## tgt Queuine tRNA-ribosyltransferase, Clostridioides difficile

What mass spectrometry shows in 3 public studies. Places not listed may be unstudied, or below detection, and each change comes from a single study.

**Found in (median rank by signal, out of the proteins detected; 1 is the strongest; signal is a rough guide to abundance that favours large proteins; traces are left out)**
cultured cells (Clostridioides difficile with Agathobacter rectalis) | rank 490 of 1700 (1 study)
cultured cells | rank 670 of 1600 (3 studies, 430 to 920)

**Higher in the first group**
co-culture with Agathobacter rectalis vs mono-culture — Clostridioides difficile 630 grown anaerobically in mGAM medium — 2.3-fold (n=4)